== Tau class glutathione S-transferase (GSTU4), Glycine max ==

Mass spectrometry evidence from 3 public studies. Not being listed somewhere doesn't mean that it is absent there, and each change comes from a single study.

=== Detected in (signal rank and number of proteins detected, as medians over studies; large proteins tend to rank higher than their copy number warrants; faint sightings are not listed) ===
  leaf; rank 870 of 7200 (1 study)
  root; rank 1100 of 5500 (1 study)
  alternative protein food; rank 1800 of 4300 (1 study)